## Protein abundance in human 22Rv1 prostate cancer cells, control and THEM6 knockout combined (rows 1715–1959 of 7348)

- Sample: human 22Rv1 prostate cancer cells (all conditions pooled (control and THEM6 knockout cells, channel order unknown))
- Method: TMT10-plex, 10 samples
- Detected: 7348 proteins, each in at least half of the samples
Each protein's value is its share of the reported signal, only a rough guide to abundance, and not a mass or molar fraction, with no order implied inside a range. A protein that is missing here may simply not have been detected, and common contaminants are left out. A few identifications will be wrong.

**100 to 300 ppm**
ABHD16A (Phosphatidylserine lipase ABHD16A); ADNP (Activity-dependent neuroprotector homeobox protein); AGPAT3 (1-acyl-sn-glycerol-3-phosphate acyltransferase gamma); AGR2 (Anterior gradient protein 2 homolog); ANKFY1 (Rabankyrin-5); ANLN (Anillin); ARL1 (ADP-ribosylation factor-like protein 1); ATP2C1 (Calcium-transporting ATPase type 2C member 1); AUP1 (Lipid droplet-regulating VLDL assembly factor AUP1); BLMH (Bleomycin hydrolase); C1orf198 (Uncharacterized protein C1orf198); CDC40 (Pre-mRNA-processing factor 17); CDK12 (Cyclin-dependent kinase 12).
CDK5 (Cyclin-dependent kinase 5); CHMP4A (Charged multivesicular body protein 4a); CLASP1 (CLIP-associating protein 1); CNOT3 (CCR4-NOT transcription complex subunit 3); CPOX (Oxygen-dependent coproporphyrinogen-III oxidase, mitochondrial); DDAH1 (N(G),N(G)-dimethylarginine dimethylaminohydrolase 1); DDX52 (Probable ATP-dependent RNA helicase DDX52); DTD1 (D-aminoacyl-tRNA deacylase 1); DUT (Deoxyuridine 5'-triphosphate nucleotidohydrolase, mitochondrial); EFL1 (Elongation factor-like GTPase 1); EIF2B5 (Translation initiation factor eIF2B subunit epsilon); EPHB4 (Ephrin type-B receptor 4); ERMP1 (Endoplasmic reticulum metallopeptidase 1).
FAM50A (Protein FAM50A); FASTKD5 (FAST kinase domain-containing protein 5, mitochondrial); FDFT1 (Squalene synthase); FKBP10 (Peptidyl-prolyl cis-trans isomerase FKBP10); GEMIN4 (Gem-associated protein 4); GLMN (Glomulin); GLYR1 (Cytokine-like nuclear factor N-PAC); GOLIM4 (Golgi integral membrane protein 4); GRWD1 (Glutamate-rich WD repeat-containing protein 1); GSTK1 (Glutathione S-transferase kappa 1); HEXA (Beta-hexosaminidase subunit alpha); HGH1 (Protein HGH1 homolog); ITPR2 (Inositol 1,4,5-trisphosphate-gated calcium channel ITPR2).
ITPR3 (Inositol 1,4,5-trisphosphate-gated calcium channel ITPR3); JPT1 (Jupiter microtubule associated homolog 1); KIF1C (Kinesin-like protein KIF1C); KMT2A (Histone-lysine N-methyltransferase 2A); KPNA1 (Importin subunit alpha-5); KRR1 (KRR1 small subunit processome component homolog); LNPEP (Leucyl-cystinyl aminopeptidase); LSM6 (U6 snRNA-associated Sm-like protein LSm6); LYPLAL1 (Lysophospholipase-like protein 1); MGME1 (Mitochondrial genome maintenance exonuclease 1); MRPL44 (Large ribosomal subunit protein mL44); MRPL53 (Large ribosomal subunit protein mL53); MTA1 (Metastasis-associated protein MTA1).
MYO9B (Unconventional myosin-IXb); NAA10 (N-alpha-acetyltransferase 10); NCBP1 (Nuclear cap-binding protein subunit 1); NDUFA10 (NADH dehydrogenase [ubiquinone] 1 alpha subcomplex subunit 10, mitochondrial); NELFB (Negative elongation factor B); NFIC (Nuclear factor 1 C-type); NFKB2 (Nuclear factor NF-kappa-B p100 subunit); OS9 (Protein OS-9); PACSIN3 (Protein kinase C and casein kinase substrate in neurons protein 3); PAPSS1 (Bifunctional 3'-phosphoadenosine 5'-phosphosulfate synthase 1); PBDC1 (Protein PBDC1); PDCD10 (Programmed cell death protein 10); PDHB (Pyruvate dehydrogenase E1 component subunit beta, mitochondrial).
PEX19 (Peroxisomal biogenesis factor 19); PKN1 (Serine/threonine-protein kinase N1); POLR2E (DNA-directed RNA polymerases I, II, and III subunit RPABC1); PPIH (Peptidyl-prolyl cis-trans isomerase H); PPP2R5E (Serine/threonine-protein phosphatase 2A 56 kDa regulatory subunit epsilon isoform); PPP3R1 (Calcineurin subunit B type 1); PPWD1 (Peptidylprolyl isomerase domain and WD repeat-containing protein 1); PQBP1 (Polyglutamine-binding protein 1); PRCC (Proline-rich protein PRCC); PRDX4 (Peroxiredoxin-4); PSMD9 (26S proteasome non-ATPase regulatory subunit 9); PTGFRN (Prostaglandin F2 receptor negative regulator); PTPN2 (Tyrosine-protein phosphatase non-receptor type 2).
RAB12 (Ras-related protein Rab-12); RAB21 (Ras-related protein Rab-21); RALBP1 (RalA-binding protein 1); RAPGEF6 (Rap guanine nucleotide exchange factor 6); REEP5 (Receptor expression-enhancing protein 5); REXO2 (Oligoribonuclease, mitochondrial); RFC2 (Replication factor C subunit 2); RPL36AL (Ribosomal protein eL42-like); SCAF11 (Protein SCAF11); SKIC8 (Superkiller complex protein 8); SLC1A5 (Neutral amino acid transporter B(0)); SNX27 (Sorting nexin-27); SPAST (Spastin).
SSNA1 (Microtubule nucleation factor SSNA1); SSR4 (Translocon-associated protein subunit delta); STAU2 (Double-stranded RNA-binding protein Staufen homolog 2); SYMPK (Symplekin); SYNGR2 (Synaptogyrin-2); TFB2M (Dimethyladenosine transferase 2, mitochondrial); THYN1 (Thymocyte nuclear protein 1); TIMM8B (Mitochondrial import inner membrane translocase subunit Tim8 B); TOMM5 (Mitochondrial import receptor subunit TOM5 homolog); TUBGCP3 (Gamma-tubulin complex component 3); UQCC2 (Ubiquinol-cytochrome c reductase complex assembly factor 2); VPS33A (Vacuolar protein sorting-associated protein 33A); VPS53 (Vacuolar protein sorting-associated protein 53 homolog).
WAPL (Wings apart-like protein homolog); ZBTB48 (Zinc finger and BTB domain-containing protein 48).

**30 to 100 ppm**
AAK1 (AP2-associated protein kinase 1); ABR (Active breakpoint cluster region-related protein); ACADS (Short-chain specific acyl-CoA dehydrogenase, mitochondrial); ACOT7 (Cytosolic acyl coenzyme A thioester hydrolase); ACSL3 (Fatty acid CoA ligase Acsl3); ADSL (Adenylosuccinate lyase); AGK (Acylglycerol kinase, mitochondrial); AK4 (Adenylate kinase 4, mitochondrial); AKAP17A (A-kinase anchor protein 17A); ANKLE2 (Ankyrin repeat and LEM domain-containing protein 2).
AP1G2 (AP-1 complex subunit gamma-like 2); ARL2 (ADP-ribosylation factor-like protein 2); ATE1 (Arginyl-tRNA--protein transferase 1); ATG16L1 (Autophagy-related protein 16-1); ATP6V1G1 (V-type proton ATPase subunit G 1); ATPAF1 (ATP synthase mitochondrial F1 complex assembly factor 1); BAG1 (BAG family molecular chaperone regulator 1); C11orf98 (Uncharacterized protein C11orf98); CACNA2D1 (Voltage-dependent calcium channel subunit alpha-2/delta-1); CAPN1 (Calpain-1 catalytic subunit).
CAPZA1 (F-actin-capping protein subunit alpha-1); CARS2 (Probable cysteine--tRNA ligase, mitochondrial); CBS (Cystathionine beta-synthase); CCDC25 (Coiled-coil domain-containing protein 25); CDC42BPB (Serine/threonine-protein kinase MRCK beta); CEP97 (Centrosomal protein of 97 kDa); CHD1L (Chromodomain-helicase-DNA-binding protein 1-like); CHID1 (Chitinase domain-containing protein 1); CHM (Rab proteins geranylgeranyltransferase component A 1); COA7 (Cytochrome c oxidase assembly factor 7).
COG2 (Conserved oligomeric Golgi complex subunit 2); CPSF2 (Cleavage and polyadenylation specificity factor subunit 2); CUL1 (Cullin-1); CYP20A1 (Cytochrome P450 20A1); DCUN1D5 (DCN1-like protein 5); DDX10 (Probable ATP-dependent RNA helicase DDX10); DDX28 (Probable ATP-dependent RNA helicase DDX28); DDX51 (ATP-dependent RNA helicase DDX51); DERL1 (Derlin-1); DIS3L2 (DIS3-like exonuclease 2).
DNAAF5 (Dynein axonemal assembly factor 5); DNTTIP2 (Deoxynucleotidyltransferase terminal-interacting protein 2); ECI2 (Enoyl-CoA delta isomerase 2); EIF3M (Eukaryotic translation initiation factor 3 subunit M); EIF4E (Eukaryotic translation initiation factor 4E); EPB41L2 (Band 4.1-like protein 2); EPCAM (Epithelial cell adhesion molecule); F11R (Junctional adhesion molecule A); FAH (Fumarylacetoacetase); FAM114A2 (Protein FAM114A2).
FANCD2 (Fanconi anemia group D2 protein); FASTKD2 (FAST kinase domain-containing protein 2, mitochondrial); FLOT1 (Flotillin-1); FNBP4 (Formin-binding protein 4); GCLC (Glutamate--cysteine ligase catalytic subunit); GMDS (GDP-mannose 4,6 dehydratase); GMFB (Glia maturation factor beta); GNG5 (Guanine nucleotide-binding protein G(I)/G(S)/G(O) subunit gamma-5); GORASP2 (Golgi reassembly-stacking protein 2); GRSF1 (G-rich sequence factor 1).
GTF2F1 (General transcription factor IIF subunit 1); GTF2F2 (General transcription factor IIF subunit 2); GTF3C2 (General transcription factor 3C polypeptide 2); HDHD5 (Haloacid dehalogenase-like hydrolase domain-containing 5); HEBP2 (Heme-binding protein 2); HPRT1 (Hypoxanthine-guanine phosphoribosyltransferase); HSPA14 (Heat shock 70 kDa protein 14); KIF14 (Kinesin-like protein KIF14); LEMD2 (LEM domain-containing protein 2); LRRC8A (Volume-regulated anion channel subunit LRRC8A).
LSM12 (Protein LSM12); LSR (Lipolysis-stimulated lipoprotein receptor); MCCC1 (Methylcrotonoyl-CoA carboxylase subunit alpha, mitochondrial); MMS19 (MMS19 nucleotide excision repair protein homolog); MORF4L1 (Mortality factor 4-like protein 1); MORF4L2 (Mortality factor 4-like protein 2); MRPS7 (Small ribosomal subunit protein uS7m); MRRF (Ribosome-recycling factor, mitochondrial); MVK (Mevalonate kinase); NBAS (NBAS subunit of NRZ tethering complex).
NDUFB10 (NADH dehydrogenase [ubiquinone] 1 beta subcomplex subunit 10); NDUFB6 (NADH dehydrogenase [ubiquinone] 1 beta subcomplex subunit 6); NDUFS7 (NADH dehydrogenase [ubiquinone] iron-sulfur protein 7, mitochondrial); NHERF1 (Na(+)/H(+) exchange regulatory cofactor NHE-RF1); NIPSNAP2 (Protein NipSnap homolog 2); PDCL3 (Phosducin-like protein 3); PGLS (6-phosphogluconolactonase); PNPO (Pyridoxine-5'-phosphate oxidase); PON2 (Serum paraoxonase/arylesterase 2); PPCS (Phosphopantothenate--cysteine ligase).
PPIP5K2 (Inositol hexakisphosphate and diphosphoinositol-pentakisphosphate kinase 2); PSMA2 (Proteasome subunit alpha type-2); PSMD14 (26S proteasome non-ATPase regulatory subunit 14); PTK2 (Focal adhesion kinase 1); PTPN6 (Tyrosine-protein phosphatase non-receptor type 6); RAB11FIP1 (Rab11 family-interacting protein 1); RAB5C (Ras-related protein Rab-5C); RABL6 (Rab-like protein 6); RBM15B (Putative RNA-binding protein 15B); RELA (Transcription factor p65).
RFC3 (Replication factor C subunit 3); RHOT2 (Mitochondrial Rho GTPase 2); RPL37A (Large ribosomal subunit protein eL43); SEC13 (Protein SEC13 homolog); SEC22B (Vesicle-trafficking protein SEC22b); SERBP1 (SERPINE1 mRNA-binding protein 1); SETX (Probable helicase senataxin); SF3B6 (Splicing factor 3B subunit 6); SFSWAP (Splicing factor, suppressor of white-apricot homolog); SLC27A4 (Long-chain fatty acid transport protein 4).
SLC4A1AP (Kanadaptin); SLMAP (Sarcolemmal membrane-associated protein); SNRPB2 (U2 small nuclear ribonucleoprotein B''); SON (Protein SON); SPTLC1 (Serine palmitoyltransferase 1); SSR1 (Translocon-associated protein subunit alpha); STAG2 (Cohesin subunit SA-2); TACC2 (Transforming acidic coiled-coil-containing protein 2); TBCC (Tubulin-specific chaperone C); TBL1XR1 (F-box-like/WD repeat-containing protein TBL1XR1).
TBX3 (T-box transcription factor TBX3); TFIP11 (Tuftelin-interacting protein 11); TGOLN2 (Trans-Golgi network integral membrane protein 2); THOC1 (THO complex subunit 1); THUMPD3 (tRNA (guanine(6)-N(2))-methyltransferase THUMP3); TIMELESS (Protein timeless homolog); TIMMDC1 (Complex I assembly factor TIMMDC1, mitochondrial); TRMT61A (tRNA (adenine(58)-N(1))-methyltransferase catalytic subunit TRMT61A); TRPM4 (Transient receptor potential cation channel subfamily M member 4); TSR1 (Pre-rRNA-processing protein TSR1 homolog).
TXNRD2 (Thioredoxin reductase 2, mitochondrial); U2AF1 (Splicing factor U2AF 35 kDa subunit); USP47 (Ubiquitin carboxyl-terminal hydrolase 47); UTRN (Utrophin); VCPIP1 (Deubiquitinating protein VCPIP1); VKORC1 (Vitamin K epoxide reductase complex subunit 1); VPS45 (Vacuolar protein sorting-associated protein 45); WDR5 (WD repeat-containing protein 5); WTAP (Pre-mRNA-splicing regulator WTAP).